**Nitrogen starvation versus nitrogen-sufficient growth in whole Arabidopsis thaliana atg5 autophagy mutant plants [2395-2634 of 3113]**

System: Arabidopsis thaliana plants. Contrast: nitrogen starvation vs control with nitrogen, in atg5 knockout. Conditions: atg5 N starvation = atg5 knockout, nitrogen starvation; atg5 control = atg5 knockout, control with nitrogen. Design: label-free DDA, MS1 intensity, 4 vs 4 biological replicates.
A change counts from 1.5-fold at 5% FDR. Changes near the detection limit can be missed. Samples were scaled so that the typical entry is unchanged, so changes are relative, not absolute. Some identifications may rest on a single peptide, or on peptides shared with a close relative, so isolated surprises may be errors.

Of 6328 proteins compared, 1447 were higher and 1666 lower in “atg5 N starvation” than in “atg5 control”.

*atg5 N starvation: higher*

| gene | name | factor | replicates agreeing |
| --- | --- | --- | --- |
| At1g23130 | At1g23130/T26J12_10 | 1.6× | 4/4 |
| At5g11810 | Uncharacterized protein | 1.6× | 4/4 |
| CP12-1 | Calvin cycle protein CP12-1, chloroplastic | 1.6× | 4/4 |
| SAHH2 | Adenosylhomocysteinase 2 | 1.6× | 4/4 |
| ACX1 | Peroxisomal acyl-coenzyme A oxidase 1 | 1.6× | 4/4 |
| At2g35810 | Ureidoglycolate hydrolase | 1.6× | 4/4 |
| At5g59140 | Elongin-C | 1.6× | 4/4 |
| VPS35B | Vacuolar protein sorting-associated protein 35B | 1.6× | 4/4 |
| ZFN1 | Zinc finger CCCH domain-containing protein 33 | 1.6× | 4/4 |
| AHP5 | Histidine-containing phosphotransfer protein 5 | 1.6× | 4/4 |
| MPK3 | Mitogen-activated protein kinase 3 | 1.6× | 4/4 |
| PBA1 | Proteasome subunit beta type-6 | 1.6× | 4/4 |
| At2g30930 | Expressed protein | 1.6× | 4/4 |
| At3g07470 | DUF538 family protein | 1.6× | 4/4 |
| TS2 | Threonine synthase 2, chloroplastic | 1.6× | 4/4 |
| CAF1-7 | Probable CCR4-associated factor 1 homolog 7 | 1.6× | 4/4 |
| HOP3 | Hsp70-Hsp90 organizing protein 3 | 1.6× | 4/4 |
| SAM1 | S-adenosylmethionine synthase 1 | 1.6× | 4/4 |
| UGT74B1 | UDP-glycosyltransferase 74B1 | 1.6× | 4/4 |
| At2g16760 | Calcium-dependent phosphotriesterase superfamily protein | 1.6× | 4/4 |
| CAD4 | Cinnamyl alcohol dehydrogenase 4 | 1.6× | 4/4 |
| IGPS | Indole-3-glycerol phosphate synthase, chloroplastic | 1.6× | 4/4 |
| PYR1 | Abscisic acid receptor PYR1 | 1.6× | 4/4 |
| At4g23680 | Bet v I/Major latex protein domain-containing protein | 1.6× | 4/4 |
| At3g13882 | Large ribosomal subunit protein bL34m | 1.6× | 4/4 |
| MSR2 | Protein MANNAN SYNTHESIS-RELATED 2 | 1.6× | 4/4 |
| At1g68300 | (thale cress) hypothetical protein | 1.6× | 4/4 |
| At5g18940 | At5g18940 | 1.6× | 4/4 |
| BSK1 | Serine/threonine-protein kinase BSK1 | 1.6× | 4/4 |
| At4g34920 | Phosphatidylinositol-specific phospholipase C X domain-containing protein | 1.6× | 4/4 |
| CAP1 | Cyclase-associated protein 1 | 1.6× | 4/4 |
| FLOT3 | Flotillin-like protein 3 | 1.6× | 4/4 |
| At4g24590 | (thale cress) hypothetical protein | 1.6× | 4/4 |
| GER2 | Putative GDP-L-fucose synthase 2 | 1.6× | 4/4 |
| SOT17 | Cytosolic sulfotransferase 17 | 1.6× | 4/4 |
| At1g28000 | Pentatricopeptide repeat (PPR) superfamily protein | 1.6× | 4/4 |
| AT2G32090.1 | Glyoxalase I-Like | 1.6× | 4/4 |
| At5g17190 | Endoplasmic reticulum transmembrane protein | 1.6× | 4/4 |
| PAE2 | Proteasome subunit alpha type-5-B | 1.6× | 4/4 |
| At2g33590 | CCR(Cinnamoyl coA:NADP oxidoreductase)-like 1 | 1.6× | 4/4 |
| SAC8 | Phosphoinositide phosphatase SAC8 | 1.6× | 3/3 |
| MES3 | Methylesterase 3 | 1.6× | 4/4 |
| AXS2 | UDP-D-apiose/UDP-D-xylose synthase 2 | 1.6× | 4/4 |
| ENO1 | Enolase 1, chloroplastic | 1.6× | 4/4 |
| RABA2C | Ras-related protein RABA2c | 1.6× | 4/4 |
| P4H5 | Prolyl 4-hydroxylase 5 | 1.6× | 4/4 |
| PORC | Protochlorophyllide reductase C, chloroplastic | 1.6× | 4/4 |
| DCD | Bifunctional D-cysteine desulfhydrase/1-aminocyclopropane-1-carboxylate deaminase, mitochondrial | 1.6× | 4/4 |
| At4g38930 | Ubiquitin fusion degradation UFD1 family protein | 1.6× | 4/4 |
| At1g21080 | At1g21080/T22I11_9 | 1.6× | 4/4 |
| At5g04830 | (thale cress) hypothetical protein | 1.6× | 4/4 |
| At4g39830 | Cupredoxin superfamily protein | 1.6× | 4/4 |
| At4g19880 | Uncharacterized protein At4g19880 | 1.6× | 4/4 |
| GAD2 | Glutamate decarboxylase 2 | 1.6× | 4/4 |
| P4H4 | Probable prolyl 4-hydroxylase 4 | 1.6× | 4/4 |
| SEC13B | Protein transport protein SEC13 homolog B | 1.6× | 4/4 |
| PP2A4 | Serine/threonine-protein phosphatase PP2A-4 catalytic subunit | 1.6× | 4/4 |
| At4g16260 | Probable glucan endo-1,3-beta-glucosidase At4g16260 | 1.6× | 4/4 |
| SRK2I | Serine/threonine-protein kinase SRK2I | 1.6× | 4/4 |
| DEGP7 | Protease Do-like 7 | 1.6× | 4/4 |
| FAH | Fumarylacetoacetase | 1.6× | 4/4 |
| At3g08840 | D-alanine-D-alanine ligase family | 1.6× | 4/4 |
| VPS26A | Vacuolar protein sorting-associated protein 26A | 1.6× | 4/4 |
| AT5G04400.1 | NAC domain containing protein 77 | 1.6× | 4/4 |
| At5g18550 | Zinc finger CCCH domain-containing protein 58 | 1.6× | 4/4 |
| ACO3 | Aconitate hydratase 3, mitochondrial | 1.6× | 4/4 |
| ERD14 | Dehydrin ERD14 | 1.6× | 4/4 |
| NUDT1 | Nudix hydrolase 1 | 1.6× | 4/4 |
| HEN2 | DExH-box ATP-dependent RNA helicase DExH10 | 1.6× | 4/4 |
| IGMT4 | Indole glucosinolate O-methyltransferase 4 | 1.6× | 4/4 |
| AGD6 | Probable ADP-ribosylation factor GTPase-activating protein AGD6 | 1.6× | 4/4 |
| ACLB-2 | ATP-citrate synthase beta chain protein 2 | 1.6× | 4/4 |
| At2g15240 | At2g15240/F15A23.2 | 1.6× | 4/4 |
| NMT2 | Phosphoethanolamine N-methyltransferase 2 | 1.6× | 4/4 |
| RABC1 | Ras-related protein RABC1 | 1.6× | 4/4 |
| ADF2 | Actin-depolymerizing factor 2 | 1.6× | 4/4 |
| RANGAP2 | RAN GTPase-activating protein 2 | 1.6× | 4/4 |
| PFD2 | Prefoldin subunit 2 | 1.6× | 4/4 |
| ETFA | Electron transfer flavoprotein subunit alpha, mitochondrial | 1.6× | 4/4 |
| PP2A3 | Serine/threonine-protein phosphatase PP2A-3 catalytic subunit | 1.6× | 4/4 |
| UGLYAH | (S)-ureidoglycine aminohydrolase | 1.6× | 4/4 |
| At3g08780 | AT3g08780/F17O14_25 | 1.6× | 4/4 |
| SCPL23 | Putative serine carboxypeptidase-like 23 | 1.6× | 4/4 |
| UGP2 | UTP--glucose-1-phosphate uridylyltransferase 2 | 1.6× | 4/4 |
| SPP2 | Probable sucrose-phosphatase 2 | 1.6× | 4/4 |
| NLP2 | Deaminated glutathione amidase, chloroplastic/cytosolic | 1.6× | 4/4 |
| VSR7 | Vacuolar-sorting receptor 7 | 1.6× | 4/4 |
| UGT75D1 | UDP-glycosyltransferase 75D1 | 1.6× | 4/4 |
| AKR4C8 | Aldo-keto reductase family 4 member C8 | 1.6× | 4/4 |
| PFK5 | ATP-dependent 6-phosphofructokinase 5, chloroplastic | 1.6× | 4/4 |
| PAA2 | Proteasome subunit alpha type-6-B | 1.6× | 4/4 |
| AFB2 | Protein AUXIN SIGNALING F-BOX 2 | 1.6× | 4/4 |
| At2g30710 | Expressed protein | 1.6× | 4/4 |
| GLL22 | GDSL esterase/lipase 22 | 1.6× | 4/4 |
| P4H7 | Probable prolyl 4-hydroxylase 7 | 1.6× | 4/4 |
| At5g06830 | CDK5RAP3 protein homolog | 1.6× | 4/4 |
| PME35 | Probable pectinesterase/pectinesterase inhibitor 35 | 1.6× | 4/4 |
| At4g35360 | Pantothenate kinase | 1.6× | 4/4 |
| VPS32.1 | Vacuolar protein sorting-associated protein 32 homolog 1 | 1.6× | 4/4 |
| ASNAP2 | Alpha-soluble NSF attachment protein 2 | 1.6× | 4/4 |
| SGT1A | Protein SGT1 homolog A | 1.6× | 4/4 |
| NIT1 | Nitrilase 1 | 1.6× | 4/4 |
| At4g17260 | L-lactate dehydrogenase | 1.6× | 4/4 |
| At5g02130 | Short and Swollen Root 1 | 1.6× | 4/4 |
| ACBP4 | Acyl-CoA-binding domain-containing protein 4 | 1.6× | 4/4 |
| AOC1 | Allene oxide cyclase 1, chloroplastic | 1.6× | 4/4 |
| MUR1 | GDP-mannose 4,6 dehydratase 2 | 1.6× | 4/4 |
| WPP2 | WPP domain-containing protein 2 | 1.6× | 4/4 |
| At3g11402 | Cysteine/Histidine-rich C1 domain family protein | 1.6× | 4/4 |
| TOM2A | Tobamovirus multiplication protein 2A | 1.6× | 4/4 |
| AT1G20225.1 |  | 1.6× | 4/4 |
| DPE2 | 4-alpha-glucanotransferase DPE2 | 1.6× | 4/4 |
| ADH1 | Alcohol dehydrogenase class-P | 1.6× | 4/4 |
| RAD23D | Ubiquitin receptor RAD23d | 1.6× | 4/4 |
| XI-2 | Myosin-6 | 1.6× | 4/4 |
| PPC1 | Phosphoenolpyruvate carboxylase 1 | 1.6× | 4/4 |
| ALDH2B4 | Aldehyde dehydrogenase family 2 member B4, mitochondrial | 1.6× | 4/4 |
| GLX1 | Lactoylglutathione lyase GLX1 | 1.6× | 4/4 |
| PIRL9 | Plant intracellular Ras-group-related LRR protein 9 | 1.6× | 4/4 |
| DRT102 | DNA damage-repair/toleration protein DRT102 | 1.6× | 4/4 |

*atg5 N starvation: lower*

| gene | protein | factor | replicates agreeing |
| --- | --- | --- | --- |
| PIP1.4 | Probable aquaporin PIP1-4 | 2× | 4/4 |
| PER34 | Peroxidase 34 | 2× | 4/4 |
| LHCB4.2 | Chlorophyll a-b binding protein CP29.2, chloroplastic | 2× | 4/4 |
| CKA4 | Casein kinase II subunit alpha-4, chloroplastic | 2× | 4/4 |
| At4g21660 | Spliceosome associated protein-like | 2× | 4/4 |
| At1g33810 | Uncharacterized protein | 2× | 4/4 |
| DRP2B | Dynamin-2B | 2× | 4/4 |
| CTN | Splicing factor Cactin | 2× | 4/4 |
| BOLA1 | Protein BOLA1, chloroplastic | 2× | 4/4 |
| LSG1-2 | GTPase LSG1-2 | 2× | 4/4 |
| PDX2 | Probable pyridoxal 5'-phosphate synthase subunit PDX2 | 2× | 4/4 |
| CJD1 | Protein CHLOROPLAST J-LIKE DOMAIN 1, chloroplastic | 2× | 4/4 |
| LHCB5 | Chlorophyll a-b binding protein CP26, chloroplastic | 2× | 4/4 |
| RABA2D | Ras-related protein RABA2d | 2× | 4/4 |
| PTAC16 | Protein PLASTID TRANSCRIPTIONALLY ACTIVE 16, chloroplastic | 2× | 4/4 |
| At1g33680 | KH domain-containing protein | 2× | 4/4 |
| PED1 | 3-ketoacyl-CoA thiolase 2, peroxisomal | 2× | 4/4 |
| SRK2A | Serine/threonine-protein kinase SRK2A | 2× | 3/3 |
| At3g62560 | small monomeric GTPase | 2× | 4/4 |
| At2g40290 | Eukaryotic translation initiation factor 2 subunit alpha homolog | 2× | 4/4 |
| S-ACP-DES6 | Stearoyl-[acyl-carrier-protein] 9-desaturase 6, chloroplastic | 2× | 4/4 |
| RPS23A | Small ribosomal subunit protein uS12z | 2× | 4/4 |
| ABCF3 | ABC transporter F family member 3 | 2× | 4/4 |
| HOL1 | Thiocyanate methyltransferase 1 | 2× | 4/4 |
| AT1G27540.1 | F-Box/DUF295 Brassiceae-specific 2 | 2× | 4/4 |
| MAM1 | Methylthioalkylmalate synthase 1, chloroplastic | 2× | 4/4 |
| At2g42690 | Phospholipase A1-IIdelta | 2× | 4/4 |
| STIC2 | Nucleoid-associated protein At2g24020, chloroplastic | 2× | 4/4 |
| AT5G08540.1 |  | 2× | 4/4 |
| At2g30695 | peptidylprolyl isomerase | 2× | 4/4 |
| ADG2 | Glucose-1-phosphate adenylyltransferase large subunit 1, chloroplastic | 2× | 4/4 |
| UBA2A | UBP1-associated protein 2A | 2× | 4/4 |
| APT3 | Adenine phosphoribosyltransferase 3 | 2× | 4/4 |
| AP17 | AP-2 complex subunit sigma | 2× | 4/4 |
| ECT3 | YTH domain-containing protein ECT3 | 2× | 4/4 |
| AT3G13200.1 | EMBRYO DEFECTIVE 2769 | 2× | 4/4 |
| AT5G37420.1 |  | 2× | 4/4 |
| AT5G54760.3 |  | 2× | 4/4 |
| TIC40 | Protein TIC 40, chloroplastic | 2× | 4/4 |
| SEC15B | Exocyst complex component SEC15B | 2× | 4/4 |
| At4g31210 | DNA topoisomerase | 2× | 4/4 |
| UGT73B1 | UDP-glycosyltransferase 73B1 | 2× | 4/4 |
| AT5G05520.1 |  | 2× | 4/4 |
| At1g26850 | Probable methyltransferase PMT2 | 2× | 4/4 |
| PLDALPHA2 | Phospholipase D alpha 2 | 2× | 4/4 |
| CKL5 | Casein kinase 1-like protein 5 | 2× | 4/4 |
| At2g44760 | Dihydroorotate dehydrogenase (DUF3598) | 2× | 4/4 |
| At3g05180 | GDSL esterase/lipase At3g05180 | 2× | 4/4 |
| At1g69210 | (thale cress) hypothetical protein | 2× | 4/4 |
| At5g48480 | Uncharacterized protein At5g48480 | 2× | 4/4 |
| APF2 | Aspartyl protease family protein 2 | 2× | 4/4 |
| BXL7 | Probable beta-D-xylosidase 7 | 2× | 4/4 |
| PSB27-1 | Photosystem II repair protein PSB27-H1, chloroplastic | 2× | 4/4 |
| At1g07940 | Elongation factor 1-alpha | 2× | 4/4 |
| At2g33410 | RNA-binding glycine-rich protein D2 | 2× | 4/4 |
| CAC3 | Acetyl-coenzyme A carboxylase carboxyl transferase subunit alpha, chloroplastic | 2× | 4/4 |
| At3g16530 | Lectin-like protein At3g16530 | 1.9× | 4/4 |
| HMGB2 | High mobility group B protein 2 | 1.9× | 4/4 |
| At4g38410 | At4g38410 | 1.9× | 4/4 |
| GAPA2 | Glyceraldehyde-3-phosphate dehydrogenase GAPA2, chloroplastic | 1.9× | 4/4 |
| RBP45B | Polyadenylate-binding protein RBP45B | 1.9× | 4/4 |
| CARB | Carbamoyl phosphate synthase arginine-specific large chain, chloroplastic | 1.9× | 4/4 |
| WAV2 | Alpha/beta hydrolase domain-containing protein WAV2 | 1.9× | 4/4 |
| PSAG | Photosystem I reaction center subunit V, chloroplastic | 1.9× | 4/4 |
| CML20 | Probable calcium-binding protein CML20 | 1.9× | 4/4 |
| At2g35830 | AT2G35830 protein | 1.9× | 4/4 |
| BCAT3 | Branched-chain-amino-acid aminotransferase 3, chloroplastic | 1.9× | 4/4 |
| APK2 | Adenylyl-sulfate kinase 2, chloroplastic | 1.9× | 3/3 |
| CRRSP55 | Cysteine-rich repeat secretory protein 55 | 1.9× | 4/4 |
| CARA | Carbamoyl phosphate synthase small chain, chloroplastic | 1.9× | 4/4 |
| At4g27450 | HYPOXIA RESPONSE UNKNOWN PROTEIN 54 | 1.9× | 4/4 |
| At2g32600 | At2g32600/T26B15.16 | 1.9× | 4/4 |
| At2g36835 | (thale cress) hypothetical protein | 1.9× | 4/4 |
| GPX2 | Probable glutathione peroxidase 2 | 1.9× | 4/4 |
| AK1 | Aspartokinase 1, chloroplastic | 1.9× | 4/4 |
| PIP2-1 | Aquaporin PIP2-1 | 1.9× | 4/4 |
| PREP2 | Presequence protease 2, chloroplastic/mitochondrial | 1.9× | 4/4 |
| At1g10095 | Protein prenylyltransferase superfamily protein | 1.9× | 3/3 |
| At5g27390 | PsbP C-terminal domain-containing protein | 1.9× | 4/4 |
| RSZ22 | Serine/arginine-rich splicing factor RSZ22 | 1.9× | 4/4 |
| ECI2 | Enoyl-CoA delta isomerase 2, peroxisomal | 1.9× | 4/4 |
| AHB1 | Anaerobic nitrite reductase AHB1 | 1.9× | 4/4 |
| AN | C-terminal binding protein AN | 1.9× | 3/3 |
| NHD1 | Sodium/proton antiporter 1 | 1.9× | 4/4 |
| At2g35605 | (thale cress) hypothetical protein | 1.9× | 4/4 |
| RPS15AD | Small ribosomal subunit protein uS8x | 1.9× | 4/4 |
| At5g14120 | (thale cress) hypothetical protein | 1.9× | 4/4 |
| CM1 | Chorismate mutase 1, chloroplastic | 1.9× | 4/4 |
| At5g52970 | Thylakoid lumenal 15.0 kDa protein 2, chloroplastic | 1.9× | 4/4 |
| 4CLL9 | 4-coumarate--CoA ligase-like 9 | 1.9× | 4/4 |
| ATHX | Thioredoxin X, chloroplastic | 1.9× | 4/4 |
| CLPC2 | Chaperone protein ClpC2, chloroplastic | 1.9× | 4/4 |
| AED3 | Aspartyl protease AED3 | 1.9× | 4/4 |
| At1g73230 | Nascent polypeptide-associated complex subunit beta | 1.9× | 4/4 |
| VIII-1 | Myosin-1 | 1.9× | 4/4 |
| XYLA | Xylose isomerase | 1.9× | 4/4 |
| FTRC | Ferredoxin-thioredoxin reductase catalytic chain, chloroplastic | 1.9× | 4/4 |
| OVA6 | Proline--tRNA ligase, chloroplastic/mitochondrial | 1.9× | 4/4 |
| PLAT2 | PLAT domain-containing protein 2 | 1.9× | 4/4 |
| RPL30B | Large ribosomal subunit protein eL30y | 1.9× | 4/4 |
| RNP1 | Heterogeneous nuclear ribonucleoprotein 1 | 1.9× | 4/4 |
| CLASP | CLIP-associated protein | 1.9× | 4/4 |
| At3g16670 | AT3g16670/MGL6_12 | 1.9× | 4/4 |
| VPS41 | Vacuolar protein sorting-associated protein 41 homolog | 1.9× | 4/4 |
| At3g02710 | ARM repeat superfamily protein | 1.9× | 4/4 |
| At5g27970 | ARM repeat superfamily protein | 1.9× | 4/4 |
| At3g06040 | Ribosomal protein L12/ ATP-dependent Clp protease adaptor protein ClpS family protein | 1.9× | 4/4 |
| RPL18AC | Large ribosomal subunit protein eL20x | 1.9× | 4/4 |
| DCR | BAHD acyltransferase DCR | 1.9× | 4/4 |
| ACP3 | Acyl carrier protein 3, chloroplastic | 1.9× | 4/4 |
| At2g04410 | RPM1-interacting protein 4 (RIN4) family protein | 1.9× | 4/4 |
| At4g15545 | Uncharacterized protein At4g15545 | 1.9× | 4/4 |
| At5g10050 | 3-oxoacyl-[acyl-carrier-protein] reductase | 1.9× | 4/4 |
| At2g29310 | Tropinone reductase homolog At2g29310 | 1.9× | 4/4 |
| CID6 | Polyadenylate-binding protein-interacting protein 6 | 1.9× | 4/4 |
| At3g07460 | Transmembrane protein | 1.9× | 4/4 |
| At1g77122 | At1g77122 | 1.9× | 4/4 |
| SDH | Sorbitol dehydrogenase | 1.9× | 4/4 |
| BRIX1-2 | Ribosome biogenesis protein BRX1 homolog 2 | 1.9× | 4/4 |
| RP1 | Pyruvate, phosphate dikinase regulatory protein 1, chloroplastic | 1.9× | 4/4 |